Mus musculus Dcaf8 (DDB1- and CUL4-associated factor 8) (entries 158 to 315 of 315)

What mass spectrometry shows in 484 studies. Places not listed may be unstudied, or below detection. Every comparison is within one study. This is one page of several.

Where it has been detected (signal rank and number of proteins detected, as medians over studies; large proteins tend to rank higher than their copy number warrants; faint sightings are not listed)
  RAW264.7 cells — rank 2700 of 5300 (3 studies, 2400 to 2900)
  right atrium — rank 2700 of 5500 (2 studies, 2400 to 3100)
  hepatocytes — rank 3100 of 7100 (2 studies, 2600 to 3600)
  pancreas — rank 3200 of 7400 (2 studies, 3100 to 3300)
  adipose tissue — rank 3000 of 6500 (1 study)
  liver sinusoidal endothelial cells — rank 3000 of 6500 (1 study)
  microglia — rank 3100 of 6700 (6 studies, 2400 to 3600)
  left atrium — rank 2700 of 5300 (2 studies, 2400 to 3100)
  dorsal root ganglion — rank 3400 of 7900 (3 studies, 3300 to 3500)
  colon (Mus musculus with Citrobacter rodentium) — rank 2600 of 4700 (1 study)
  J774A.1 cells — rank 3000 of 5900 (1 study)
  embryonic stem cells — rank 2700 of 5000 (23 studies, middle half 2200 to 3100)
  Hoxb8 progenitor cells — rank 2700 of 4800 (1 study)
  lung — rank 3100 of 6300 (13 studies, middle half 2600 to 3200)
  colon epithelial cells — rank 3000 of 5800 (4 studies, 2900 to 4100)
  hippocampus — rank 3200 of 6500 (11 studies, middle half 2900 to 3900)
  left ventricle — rank 2800 of 4900 (3 studies, 2000 to 2800)
  blood basophils — rank 2500 of 3700 (1 study)
  pancreatic cancer organoids — rank 2900 of 5100 (1 study)
  pelvis — rank 3200 of 6100 (1 study)
  kidney tubules — rank 3200 of 6100 (2 studies, 3000 to 3300)
  corpus callosum — rank 2900 of 5100 (2 studies, 2500 to 3400)
  back skin — rank 2500 of 3600 (1 study)
  striatum — rank 3500 of 7200 (4 studies, 2100 to 3900)
  splenic red pulp macrophages — rank 3300 of 6400 (1 study)
  glomerulus — rank 2700 of 4200 (3 studies, 1800 to 3300)
  tendon — rank 2500 of 3600 (1 study)
  BMA3.1A7 cells — rank 3100 of 5500 (1 study)
  intestine — rank 3600 of 7600 (3 studies, 1200 to 4900)
  E0771 cells — rank 3200 of 6000 (1 study)
  macrophages — rank 3100 of 5500 (2 studies, 2900 to 3200)
  forearm bone — rank 3400 of 6400 (1 study)
  dentate gyrus — rank 2900 of 4700 (1 study)
  retina — rank 2900 of 4800 (7 studies, 1600 to 3100)
  cortical cultures — rank 2800 of 4200 (1 study)
  brain — rank 3500 of 6600 (19 studies, middle half 2800 to 4200)
  peritoneal mast cells — rank 2900 of 4700 (1 study)
  cerebral cortex — rank 3600 of 6900 (6 studies, 2800 to 4800)
  femur — rank 3400 of 6200 (1 study)
  hippocampal neurons — rank 3900 of 8000 (1 study)
  marginal zone B cells — rank 3100 of 4900 (1 study)
  cecum — rank 2800 of 4200 (1 study)
  splenic marginal zone B cells — rank 3100 of 4900 (1 study)
  cortico-hippocampal neurons — rank 2800 of 4000 (1 study)
  aorta — rank 3000 of 4600 (2 studies, 2900 to 3100)
  Paneth cells — rank 3000 of 4600 (1 study)
  sciatic nerve — rank 3600 of 6700 (4 studies, 3000 to 4300)
  cortical cultures (Mus musculus with Human alphaherpesvirus 1) — rank 2800 of 4100 (1 study)
  thalamus — rank 4200 of 8800 (1 study)
  MEF cells — rank 3200 of 5100 (1 study)
  cultured microglia — rank 3800 of 7000 (1 study)
  bone marrow-derived macrophages — rank 3600 of 6300 (6 studies, 3100 to 3800)
  Paneth cells (Mus musculus with Salmonella enterica) — rank 3100 of 4600 (1 study)
  hypothalamus — rank 3800 of 7100 (3 studies, 1800 to 5000)
  pericytes — rank 3200 of 5000 (1 study)
  cortical neurons — rank 4000 of 7700 (2 studies, 3500 to 4500)
  midbrain — rank 3300 of 5100 (1 study)
  pancreatic cancer cells — rank 3900 of 7100 (1 study)
  intestinal epithelial cells — rank 4100 of 7300 (1 study)
  distal colon — rank 3700 of 6000 (1 study)
  proximal colon — rank 3700 of 5900 (1 study)
  nucleus accumbens — rank 3500 of 5400 (1 study)
  neuroblastoma tumor — rank 4400 of 8200 (2 studies, 4400 to 4500)
  ileum — rank 3900 of 6100 (1 study)
  prefrontal cortex — rank 3800 of 5600 (4 studies, 2900 to 4200)
  Th17 cells — rank 3900 of 6000 (1 study)
  primary neurons — rank 5800 of 9200 (1 study)

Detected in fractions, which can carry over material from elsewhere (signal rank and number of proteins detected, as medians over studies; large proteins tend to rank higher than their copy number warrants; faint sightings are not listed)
  iKras PDAC cells, OOPS organic phase — rank 320 of 2800 (1 study)
  heart left ventricle, soluble fraction — rank 990 of 5500 (1 study)
  small intestinal epithelial cells, cytosol — rank 960 of 4900 (1 study)
  mesothelial cells, cytosol — rank 1000 of 4200 (1 study)
  C2C12 cells, cytoplasm — rank 1500 of 6900 (1 study)
  liver, post-nuclear supernatant — rank 1100 of 3800 (1 study)
  small intestinal epithelial cells, membranes — rank 1500 of 6400 (1 study)
  gastrocnemius muscle, soluble fraction — rank 1300 of 4300 (1 study)
  bone marrow, cytoplasm — rank 1800 of 7300 (1 study)
  bone marrow, membranes — rank 2300 of 8900 (1 study)
  embryonic stem cells, chromatin — rank 2200 of 7900 (1 study)

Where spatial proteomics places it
  cytoplasm — liver

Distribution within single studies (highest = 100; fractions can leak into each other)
  podocytes 100, glomerular endothelial cells 40, mesangial cells 35
  liver 100, kidney 75, brain 31
  thymus 100, spleen 50, lung 43, kidney 32
  late 1-cell embryo 100, MII oocytes 98, late 2-cell embryo 73, 4-cell embryo 56, down to blastocyst 11
  BV-2 cells 100, microglia 38, cultured microglia 30
  liver 100, kidney 84, brain 50
  skeletal muscle 100, gonadal adipose tissue 52, small intestine 50, bone marrow 48, down to lung 20
  paw skin 100, dorsal root ganglion 15, sciatic nerve 9, dorsal spinal cord 7
  fractions of neural stem cells: cytosol 100, whole 64, nucleus 23
  fractions of 4T1 cells: 2800 g pellet 100, large extracellular vesicles 82, small extracellular vesicles 45, blebbisomes 19, down to motile vesicles 19

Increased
  trametinib plus nintedanib (3 days) vs untreated [secreted proteins in concentrated culture supernatant of mouse 9091 pancreatic cancer cells]: 2.4× (n=3)
  trametinib plus nintedanib (7 days) vs untreated [secreted proteins in concentrated culture supernatant of mouse 9091 pancreatic cancer cells]: 2× (n=3)
  LPS + IL-4 stimulation vs naive [primary B cells from mouse lymph nodes, activated in culture]: 1.8× (n=3)
  activated vs naive [primary B cells from mouse lymph nodes]: 1.7× (n=3)
  LPS and IL-4 (24 h) vs naive [CD19+ B cells sorted from lymph nodes of adult C57BL/6 mice]: 1.6× (n=3)
  anti-CD40 (40 h) vs naive [B cells purified from lymph nodes of adult C57BL/6 mice]: 1.6× (n=3)
  anti-CD40 + IL-4 (40 h) vs naive [B cells purified from lymph nodes of adult C57BL/6 mice]: 1.5× (n=3)
  anti-IgM (40 h) vs naive [B cells purified from lymph nodes of adult C57BL/6 mice]: 1.7× (n=3)
  anti-IgM + anti-CD40 (40 h) vs naive [B cells purified from lymph nodes of adult C57BL/6 mice]: 1.6× (n=3); this study has 2 more such comparisons
  midostaurin (100 nM, 24 h) vs untreated [subcellular fractions of mouse Ba/F3 cells expressing FLT3-ITD in the juxtamembrane domain]: 2.1× (n=3)
  hepatocyte-specific Atg7 knockout vs control [cytoplasmic fraction of livers from 3-month-old C57BL/6 mice]: 1.6×
  hepatocyte Atg7 knockout with p62 S351A vs control [cytoplasmic fraction of livers from 3-month-old C57BL/6 mice]: 1.8×
  32 °C vs 37 °C, both in 350 mOsm/l medium [quiescent primary lung fibroblasts from mice, grown to confluence in culture]: 1.3× (n=2)
  postnatal day 5 vs day 2 [oocytes isolated from mouse ovaries]: 2× (n=6)
  p300/CBP double knockout (day 5) vs wild type [tibialis anterior skeletal muscle of adult mice]: 1.4× (n=3)
  early pachytene vs zygotene spermatocytes [sorted male germ cells from mouse testis]: 2.4× (n=3)

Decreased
  8-cell embryo vs 4-cell embryo [mouse oocytes and preimplantation embryos]: 1.7× (n=3)
  blastocyst vs full-grown oocyte [blastocysts from C57BL/6J female x PWK/PhJ male mice, cultured in vitro from 8-cell embryos vs full-grown oocytes of C57BL/6J female mice]: 56× (n=2)
  ZNG1 mutant vs wild type, both with Beng50 [cultured mouse cells with mutant ZNG1 vs cultured mouse cells with wild-type ZNG1]: 1.7× (n=4)
  6-AN/Cys@ZIF-8 (24 h) vs untreated [mouse Hepa1-6 hepatoma cells]: 2.4× (n=4)
  hypoxia (10% O2) 48 h vs normoxia [mouse HL-1 cardiomyocyte cells]: 3.3× (n=3)
  transfected Kdo2-lipid A (1 ng/mL, 24 h) vs untreated [immortalized bone-marrow-derived macrophages from mice]: quantified only in Untreated (n=3)
  Pam3CSK4 priming then transfected Kdo2-lipid A vs untreated [immortalized bone-marrow-derived macrophages from mice]: quantified only in Untreated (n=3)
  4 weeks vs 1 week of age [kidney of C57BL/6J mice]: 1.6× (n=10)
  poly(I:C) (10 µg/ml, 24 h) vs untrained [macrophages differentiated in culture from mouse Hoxb8 progenitors with M-CSF]: 1.8× (n=4)
  low arginine vs normal arginine medium, both with DMSO [mouse MBEC4 brain microvascular endothelial cells]: 2.1× (n=3)
  low arginine vs normal arginine medium, both with GCN2iB [mouse MBEC4 brain microvascular endothelial cells]: 2.1× (n=3)
  osmotic stress (sucrose 450 mosm/L, 24 h) vs control medium, both mock transfected [mouse embryonic fibroblast (MEF) cells]: 2.2× (n=5)
  osmotic stress (sucrose 450 mosm/L, 24 h) vs control medium, both Bpgm knockdown [mouse embryonic fibroblast (MEF) cells]: 1.8× (n=5)
  4F mini-oocytes (day 21) vs in vivo fully grown oocytes [oocyte-like cells (mini-oocytes) induced in culture from mouse embryonic stem cells vs fully grown oocytes collected from ovaries of mice]: 2.3× (n=3)
  8F mini-oocytes (day 21) vs in vivo fully grown oocytes [oocyte-like cells (mini-oocytes) induced in culture from mouse embryonic stem cells vs fully grown oocytes collected from ovaries of mice]: 2.3× (n=3)
  E15.5 vs E14 [neocortex lysate of CD-1 mice]: 1.6× (n=3)
  P0 vs E17 [neocortex lysate of CD-1 mice]: 1.9× (n=3)

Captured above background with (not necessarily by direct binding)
  CD5-OST pull-down vs wild-type control pull-down, not stimulated [Strep-Tactin pull-downs from short-term expanded primary CD4+ T cells of mice]: 12× (n=3)
  CD5-OST pull-down vs wild-type control pull-down, anti-CD3 and anti-CD4 stimulation for 120 s [Strep-Tactin pull-downs from short-term expanded primary CD4+ T cells of mice]: 7× (n=3)
  CD5-OST pull-down vs wild-type control pull-down, pervanadate for 300 s [Strep-Tactin pull-downs from short-term expanded primary CD4+ T cells of mice]: quantified only in CD5 pervanadate (n=3)
  CD3ζ-OST pull-down vs untagged control, both stimulated with N4 for 30 s [Strep-Tactin pull-downs from short-term expanded OT-I CD8+ T cells of mice]: 3.1× (n=3)
  ATG7(2) pull-down vs empty vector pull-down [anti-FLAG pull-downs from Atg7 knockout mouse embryonic fibroblasts]: 2× (n=3)
  FLAG-Eif4a2 PTC pull-down vs empty FLAG vector [anti-FLAG pull-downs from Eif4a2-knockout mouse embryonic stem cells]: quantified only in Eif4a2 PTC (n=3)
  wild-type MSN-3xFLAG pull-down vs empty vector [anti-FLAG pull-downs from mouse iMLL-ENL leukemia-initiating cells]: 3.1× (n=5)
  C295 mutant MSN-3xFLAG pull-down vs empty vector [anti-FLAG pull-downs from mouse iMLL-ENL leukemia-initiating cells]: 2.4× (n=5)
  FLAG-Egr1-uORF pull-down vs NIF control pull-down, without cLTP [anti-FLAG pull-downs from cultured mouse primary neurons]: 3× (n=3)

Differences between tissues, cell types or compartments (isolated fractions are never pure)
  MoVes vs small EVs [extracellular vesicles from mouse 4T1 breast cancer cells]: 2.2× lower (n=3)
  MoVes vs large EVs [extracellular vesicles from mouse 4T1 breast cancer cells]: 5.1× lower (n=3)
  dorsal spinal cord vs dorsal root ganglia [Mus musculus]: 2× lower (n=6)
  kidney vs brain [Mus musculus]: 2.4× higher (n=2)
  kidney vs brain [Mus musculus]: 1.6× higher (n=2)
  liver vs brain [Mus musculus]: 3.2× higher (n=2)
  liver vs brain [Mus musculus]: 2× higher (n=2)
  nucleus vs whole cell input [mouse neural stem cells]: 2.7× lower (n=4)
  nucleus vs cytosol [mouse neural stem cells]: 4.3× lower (n=4)
  pDC vs cDC1 [Mus musculus]: 1.9× higher (n=4)
  podocytes vs endothelial cells [Mus musculus]: 2.1× higher (n=5)
  outer nuclear layer vs photoreceptor segments, in control mice [Mus musculus]: 4.5× lower (n=6)
  thymus vs spleen [Mus musculus]: 1.8× higher (n=3)

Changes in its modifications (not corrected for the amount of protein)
  S100 phosphorylation (Q8N7N5): Ybx1 shRNA knockdown vs non-targeting shRNA [mouse Ba/F3 pro-B cells expressing JAK2 V617F]: 4.5× lower (n=4)
  S123 phosphorylation (Q8N7N5): 32 °C vs 37 °C, both in 350 mOsm/l medium [quiescent primary lung fibroblasts from mice, grown to confluence in culture]: 1.6× higher (n=2)
  S123 and/or S124 phosphorylation (Q8N7N5): ERRα knockout vs wild type [hearts of 15-week-old male FVB mice]: 3× lower (n=5)
  S123 and/or S124 phosphorylation (Q8N7N5): ErbB2 knock-in with ERRα knockout vs wild type [hearts of 15-week-old male FVB mice]: 3.9× lower (n=5)
  S124 phosphorylation (Q8N7N5): LY2090314 (100 nM, 20 min) vs DMSO [mouse 3T3-L1 adipocytes differentiated in culture]: 3.5× lower (n=4)
  S124 phosphorylation (Q8N7N5): JAK2 V617F vs wild-type JAK2, both untreated [mouse Ba/F3 pro-B cells expressing JAK2]: 4.1× lower (n=4)
  S124 phosphorylation (Q8N7N5): EPO vs untreated, wild-type JAK2 [mouse Ba/F3 pro-B cells expressing JAK2]: 2.1× lower (n=4)
  S124 phosphorylation (Q8N7N5): 1 h of epiblast-like cell induction vs untreated [mouse embryonic stem cells (E14TG2a) differentiated towards epiblast-like cells]: 13× lower (n=4)
  S124 phosphorylation (Q8N7N5): 4OHT induction of cRAF-ErT2 (2 h) vs non-induced, both with DMSO [Erk1-knockout, Erk2-null mouse embryonic stem cells expressing analogue-sensitive Erk2 Q103A and inducible cRAF-ErT2]: 1.3× lower (n=3)
  S124 phosphorylation (Q8N7N5): 32 °C vs 37 °C, both in 350 mOsm/l medium [quiescent primary lung fibroblasts from mice, grown to confluence in culture]: 1.6× higher (n=2)
  S135 phosphorylation (Q8N7N5): 32 °C vs 37 °C, both in 350 mOsm/l medium [quiescent primary lung fibroblasts from mice, grown to confluence in culture]: 1.7× higher (n=2)
  S72 phosphorylation (Q8N7N5): pilocarpine-induced status epilepticus vs mock treatment, both 4 h after, diazepam given to both [hippocampus of adult male C57BL/6N mice]: 1.6× lower (n=4)
  S79 phosphorylation (Q8N7N5): insulin (100 nM, 10 min) vs no insulin, in dexamethasone-treated cells [mouse 3T3-L1 adipocytes differentiated in culture]: quantified only in dex insulin (n=4)
  T68 phosphorylation (Q8N7N5): pilocarpine-induced status epilepticus vs mock treatment, both 4 h after, diazepam given to both [hippocampus of adult male C57BL/6N mice]: 1.7× lower (n=4)